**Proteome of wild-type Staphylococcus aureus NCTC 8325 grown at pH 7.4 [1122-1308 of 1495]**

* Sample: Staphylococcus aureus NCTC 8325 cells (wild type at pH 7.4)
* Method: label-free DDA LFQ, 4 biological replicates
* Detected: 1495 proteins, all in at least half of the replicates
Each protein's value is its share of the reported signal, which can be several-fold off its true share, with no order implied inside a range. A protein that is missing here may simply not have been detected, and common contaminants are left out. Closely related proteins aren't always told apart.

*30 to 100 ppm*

| gene name | accession | protein name |
| --- | --- | --- |
| addA | Q2FZT5 | ATP-dependent helicase/nuclease subunit A |
| alr1 | Q9ZAH5 | Alanine racemase 1 |
| argR | Q2FUX5 | Arginine repressor |
| aroD | Q2G002 | 3-dehydroquinate dehydratase |
| bshC | Q2FZ98 | Putative cysteine ligase BshC |
| cinA | Q2FZ10 | Putative competence-damage inducible protein |
| clfA | Q2G015 | Clumping factor A |
| coaD | Q2FZF5 | Phosphopantetheine adenylyltransferase |
| cobB | Q53700 | NAD-dependent protein deacetylase |
| copA | Q2FV64 | Copper-exporting P-type ATPase |
| crtN | Q2FV60 | 4,4'-diapophytoene desaturase (4,4'-diaponeurosporene-forming) |
| cvfC | Q2FYK3 | Conserved virulence factor C |
| dabA | Q2G0W1 | Probable inorganic carbon transporter subunit DabA |
| dagK | Q2FWZ2 | Diacylglycerol kinase |
| divIB | Q2FZ91 | Cell division protein DivIB |
| fur | Q2FY19 | Ferric uptake regulation protein |
| gtfA | Q2FUW7 | UDP-N-acetylglucosamine--peptide N-acetylglucosaminyltransferase GtfA subunit |
| gtfB | Q2FUW8 | UDP-N-acetylglucosamine--peptide N-acetylglucosaminyltransferase stabilizing protein GtfB |
| hflX | Q2FYY9 | GTPase HflX |
| hlgB | Q2FVK1 | Gamma-hemolysin component B |
| hslO | Q2G0Q9 | 33 kDa chaperonin |
| hslV | Q2FZ29 | ATP-dependent protease subunit HslV |
| hssR | Q2FVQ9 | Heme response regulator HssR |
| isdE | Q2FZE6 | High-affinity heme uptake system protein IsdE |
| isdG | Q2FZE2 | Heme oxygenase (staphylobilin-producing) 1 |
| kdpD | Q2FWH7 | Sensor histidine kinase KdpD |
| lacR | P0A0Q0 | Lactose phosphotransferase system repressor |
| lgt | Q2G044 | Phosphatidylglycerol--prolipoprotein diacylglyceryl transferase |
| lrgB | P60643 | Antiholin-like protein LrgB |
| lspA | Q2FZ79 | Lipoprotein signal peptidase |
| ltaS | Q2G093 | Lipoteichoic acid synthase |
| lytH | Q2FXU3 | Probable cell wall amidase LytH |
| lytR | P60611 | Transcriptional regulatory protein LytR |
| mazF | Q2FWI8 | Endoribonuclease MazF |
| mecA | Q2G1U5 | Adapter protein MecA |
| menA | Q2FZM0 | 1,4-dihydroxy-2-naphthoate octaprenyltransferase |
| menC | Q2G2V2 | o-succinylbenzoate synthase |
| menD | Q2FZL7 | 2-succinyl-5-enolpyruvyl-6-hydroxy-3-cyclohexene-1-carboxylate synthase |
| mnhG1 | Q2G2H9 | Na(+)/H(+) antiporter subunit G1 |
| nfrA | Q2G0Z5 | NADPH-dependent oxidoreductase |
| prmA | Q2FXZ4 | Ribosomal protein L11 methyltransferase |
| recF | Q2G275 | DNA replication and repair protein RecF |
| rnhC | Q2FZD7 | Ribonuclease HIII |
| rnz | Q2FY67 | Ribonuclease Z |
| rpmJ | Q2FW29 | Large ribosomal subunit protein bL36 |
| SAOUHSC_00013 | Q2G2T4 | AB hydrolase-1 domain-containing protein |
| SAOUHSC_00014 | Q2G2T2 | DUF2232 domain-containing protein |
| SAOUHSC_00039 | Q2G1R3 | tRNA-dihydrouridine synthase |
| SAOUHSC_00057 | Q2G1P6 | M20_dimer domain-containing protein |
| SAOUHSC_00096 | Q2G263 | Transcriptional regulator, GntR family, putative |
| SAOUHSC_00126 | Q2G1J6 | Capsular polysaccharide biosynthesis protein Cap8M |
| SAOUHSC_00162 | Q2G1G2 | Type I restriction enzyme R Protein |
| SAOUHSC_00176 | Q2G1E9 | Maltodextrin-binding protein |
| SAOUHSC_00180 | Q2G1E5 | Gfo/Idh/MocA family oxidoreductase |
| SAOUHSC_00183 | Q2G1E2 | Membrane protein, putative |
| SAOUHSC_00209 | Q2G219 | PTS system, glucose-specific IIBC component, putative |
| SAOUHSC_00296 | Q2G159 | ROK family protein |
| SAOUHSC_00337 | Q2G123 | Cyclase family protein |
| SAOUHSC_00344 | Q2G117 | Mechanosensitive ion channel family protein |
| SAOUHSC_00362 | Q2G0Z9 | NDxxF motif lipoprotein |
| SAOUHSC_00382 | Q2G0Y0 | NAD(P)-bd_dom domain-containing protein |
| SAOUHSC_00466 | Q2G0S8 | Putative 4-diphosphocytidyl-2-C-methyl-D-erythritol kinase |
| SAOUHSC_00482 | Q2G0R4 | Septum formation initiator family protein |
| SAOUHSC_00490 | Q2G0Q6 | 7,8-dihydroneopterin aldolase |
| SAOUHSC_00531 | Q2G0M9 | M20_dimer domain-containing protein |
| SAOUHSC_00539 | Q2G0M1 | dNK domain-containing protein |
| SAOUHSC_00558 | Q2G0K2 | Acetyl-CoA acetyltransferase, putative |
| SAOUHSC_00569 | Q2G0J4 | APC family permease |
| SAOUHSC_00578 | Q2G0I7 | Diphosphomevalonate decarboxylase |
| SAOUHSC_00581 | Q2G0I4 | FAD-containing oxidoreductase |
| SAOUHSC_00615 | Q2G0F4 | Haloacid dehalogenase-like hydrolase, putative |
| SAOUHSC_00659 | Q2G0E7 | Uncharacterized protein |
| SAOUHSC_00663 | Q2G0E2 | N-acetyltransferase domain-containing protein |
| SAOUHSC_00687 | Q2G0B8 | N-acetyltransferase domain-containing protein |
| SAOUHSC_00692 | Q2G0B3 | ABC transporter ATP-binding protein/permease |
| SAOUHSC_00693 | Q2G0B2 | Amino acid ABC transporter ATP-binding/permease protein |
| SAOUHSC_00710 | Q2G2U0 | N-acetylglucosamine-6-phosphate deacetylase |
| SAOUHSC_00726 | Q2G095 | AHS1 domain-containing protein |
| SAOUHSC_00734 | Q2G086 | Putative 5(3)-deoxyribonucleotidase |
| SAOUHSC_00748 | Q2G072 | ABC transporter domain-containing protein |
| SAOUHSC_00759 | Q2G062 | ThrE domain-containing protein |
| SAOUHSC_00760 | Q2G061 | Uncharacterized membrane protein SAOUHSC_00760 |
| SAOUHSC_00819 | Q2G009 | Cold shock protein CspA |
| SAOUHSC_00850 | Q2FZY4 | NifU_N domain-containing protein |
| SAOUHSC_00854 | Q2FZY0 | CNNM transmembrane domain-containing protein |
| SAOUHSC_00855 | Q2FZX9 | Probable nitronate monooxygenase |
| SAOUHSC_00862 | Q2FZX3 | DUF1027 domain-containing protein |
| SAOUHSC_00870 | Q2FZW5 | Protein DltB |
| SAOUHSC_00880 | Q2FZV5 | Na+/H+ antiporter family protein |
| SAOUHSC_00881 | Q2FZV4 | 4HBT domain-containing protein |
| SAOUHSC_00957 | Q2FZP3 | TerC family protein |
| SAOUHSC_00960 | Q2FZP0 | 5_nucleotid_C domain-containing protein |
| SAOUHSC_00979 | Q2FZM1 | N-acetyltransferase domain-containing protein |
| SAOUHSC_00995 | P0A0M9 | Putative acetyltransferase SAOUHSC_00995 |
| SAOUHSC_01073 | Q2FZF7 | DUF7147 domain-containing protein |
| SAOUHSC_01074 | Q2FZF6 | Uncharacterized protein |
| SAOUHSC_01077 | Q2FZF3 | DUF177 domain-containing protein |
| SAOUHSC_01145 | Q2FZ94 | Penicillin-binding protein 1 |
| SAOUHSC_01155 | Q2FZ85 | YggT family protein |
| SAOUHSC_01163 | Q2FZ78 | Pseudouridine synthase |
| SAOUHSC_01190 | Q2FZ61 | Thiamine diphosphokinase |
| SAOUHSC_01266 | Q2FZ05 | 2-oxoacid:acceptor oxidoreductase subunit alpha |
| SAOUHSC_01267 | Q2FZ04 | 2-oxoacid:ferredoxin oxidoreductase subunit beta |
| SAOUHSC_01268 | Q2FZ03 | Thiamine_BP domain-containing protein |
| SAOUHSC_01336 | Q2FYT9 | UPF0291 protein SAOUHSC_01336 |
| SAOUHSC_01486 | Q2FYG6 | Heptaprenyl diphosphate syntase component II, putative |
| SAOUHSC_01488 | Q2FYG4 | Heptaprenyl pyrophosphate synthase subunit A |
| SAOUHSC_01580 | Q2FY84 | Phi PVL ORF 30-like protein |
| SAOUHSC_01604 | Q2FY61 | VOC domain-containing protein |
| SAOUHSC_01627 | Q2FY39 | Lipoprotein |
| SAOUHSC_01648 | Q2FY25 | TPR_REGION domain-containing protein |
| SAOUHSC_01650 | Q2FY23 | 5-formyltetrahydrofolate cyclo-ligase |
| SAOUHSC_01660 | Q2FY14 | GTP cyclohydrolase 1 type 2 homolog |
| SAOUHSC_01661 | Q2FY13 | tRNA (Adenine-N(1))-methyltransferase |
| SAOUHSC_01690 | Q2FXY5 | DNA_pol3_delta domain-containing protein |
| SAOUHSC_01692 | Q2G2A1 | CMP/dCMP-type deaminase domain-containing protein |
| SAOUHSC_01728 | Q2FXV3 | Bac_luciferase domain-containing protein |
| SAOUHSC_01752 | Q2FXT2 | UPF0735 ACT domain-containing protein SAOUHSC_01752 |
| SAOUHSC_01768 | Q2FXR7 | DNA-3-methyladenine glycosylase I |
| SAOUHSC_01799 | Q2FXN7 | Sensor protein kinase WalK |
| SAOUHSC_01836 | Q2FXJ8 | PTS glucose transporter subunit IIBC |
| SAOUHSC_01870 | Q2FXH7 | Pseudouridine synthase |
| SAOUHSC_02028 | Q2FX69 | PhiETA ORF57-like protein |
| SAOUHSC_02072 | Q2FX33 | Conserved hypothetical phage protein |
| SAOUHSC_02093 | Q2FX13 | UPF0435 protein SAOUHSC_02093 |
| SAOUHSC_02104 | Q2FX02 | Uncharacterized protein |
| SAOUHSC_02144 | Q2FWX7 | YolD-like family protein |
| SAOUHSC_02155 | Q2FWW6 | HTH gntR-type domain-containing protein |
| SAOUHSC_02282 | Q2FWK6 | Acetolactate synthase |
| SAOUHSC_02283 | Q2FWK5 | Acetolactate synthase |
| SAOUHSC_02319 | Q2FWH2 | Rod shape-determining protein RodA |
| SAOUHSC_02322 | Q2FWG9 | Copper-sensing transcriptional repressor CsoR |
| SAOUHSC_02324 | Q2FWG7 | HD domain-containing protein |
| SAOUHSC_02352 | Q2G2F5 | UDP-N-acetylglucosamine 2-epimerase |
| SAOUHSC_02374 | Q2FWC4 | Peptidase M20 domain-containing protein 2 |
| SAOUHSC_02396 | Q2FWA2 | Cof-type HAD-IIB family hydrolase |
| SAOUHSC_02401 | Q2FW98 | Uncharacterized protein |
| SAOUHSC_02426 | Q2FW78 | Membrane protein, putative |
| SAOUHSC_02427 | Q2FW77 | Iron-regulated surface determinant protein F |
| SAOUHSC_02445 | Q2FW62 | Zinc-type alcohol dehydrogenase-like protein |
| SAOUHSC_02458 | Q2FW59 | DUF3885 domain-containing protein |
| SAOUHSC_02465 | Q2FW52 | Uncharacterized hydrolase SAOUHSC_02465 |
| SAOUHSC_02468 | Q2FW49 | Acetolactate synthase, putative |
| SAOUHSC_02529 | Q2FVZ2 | Glyoxalase-like_dom domain-containing protein |
| SAOUHSC_02544 | Q2FVX8 | Molybdenum cofactor biosynthesis protein B |
| SAOUHSC_02545 | Q2FVX7 | ThiF domain-containing protein |
| SAOUHSC_02553 | Q2FVX0 | IU_nuc_hydro domain-containing protein |
| SAOUHSC_02555 | Q2FVW8 | Acyl-CoA_dh_2 domain-containing protein |
| SAOUHSC_02556 | Q2FVW7 | Acyl-CoA dehydrogenase |
| SAOUHSC_02596 | Q2FVU5 | Uncharacterized protein |
| SAOUHSC_02599 | Q2FVU3 | Hex regulon repressor, putative |
| SAOUHSC_02618 | Q2FVS4 | ABC-2 type transporter transmembrane domain-containing protein |
| SAOUHSC_02689 | Q2G1U9 | Activator of Hsp90 ATPase homologue 1/2-like C-terminal domain-containing protein |
| SAOUHSC_02698 | Q2FVL3 | Amino acid ABC transproter, permease protein, putative |
| SAOUHSC_02708 | Q2FVK3 | Gamma-hemolysin h-gamma-ii subunit, putative |
| SAOUHSC_02727 | Q2FVI3 | Peptidase_C39_2 domain-containing protein |
| SAOUHSC_02731 | Q2FVI0 | Na_H_Exchanger domain-containing protein |
| SAOUHSC_02737 | Q2FVH5 | Epimerase/dehydratase, putative |
| SAOUHSC_02739 | Q2FVH3 | 2-dehydropantoate 2-reductase |
| SAOUHSC_02742 | Q2FVH0 | Amino acid transporter, putative |
| SAOUHSC_02768 | Q2FVE6 | Staphylopine dehydrogenase CntM |
| SAOUHSC_02790 | Q2FVC3 | DUF3427 domain-containing protein |
| SAOUHSC_02806 | Q2G206 | Gluconate permease, putative |
| SAOUHSC_02810 | Q2G2L8 | HTH merR-type domain-containing protein |
| SAOUHSC_02815 | Q2FVB9 | MFS domain-containing protein |
| SAOUHSC_02827 | Q2FVA6 | N-acetyltransferase domain-containing protein |
| SAOUHSC_02852 | Q2FV83 | HTH lysR-type domain-containing protein |
| SAOUHSC_02855 | Q2FV81 | LysM domain protein |
| SAOUHSC_02867 | Q2FV69 | HTH tetR-type domain-containing protein |
| SAOUHSC_02895 | Q2FV44 | NmrA domain-containing protein |
| SAOUHSC_02923 | Q2G1Y2 | Amino acid permease |
| SAOUHSC_02924 | Q2G1Y4 | (S)-3-amino-2-methylpropionate transaminase |
| SAOUHSC_02941 | Q2FV03 | Anaerobic ribonucleoside-triphosphate reductase-activating protein |
| SAOUHSC_02978 | Q2G221 | Phage infection protein, putative |
| SAOUHSC_03030 | Q2FUS2 | Na(+)/dicarboxylate symporter |
| SAOUHSC_03045 | Q2FUQ9 | Cold shock protein CspA |
| sarZ | Q2FVN3 | HTH-type transcriptional regulator SarZ |
| sbnB | Q2G1N2 | N-((2S)-2-amino-2-carboxyethyl)-L-glutamate dehydrogenase |
| sepF | Q2FZ86 | Cell division protein SepF |
| sle1 | Q2G0U9 | N-acetylmuramoyl-L-alanine amidase sle1 |
| tcaA | Q2G2I1 | Membrane-associated protein TcaA |
| trmB | Q2FXI2 | tRNA (guanine-N(7)-)-methyltransferase |
| uppP | Q2G0B4 | Undecaprenyl-diphosphatase |
| ureG | Q2G273 | Urease accessory protein UreG |
| whiA | Q2G037 | Probable cell division protein WhiA |
| xerD | Q2FY74 | Tyrosine recombinase XerD |
| xseB | Q2FY47 | Exodeoxyribonuclease 7 small subunit |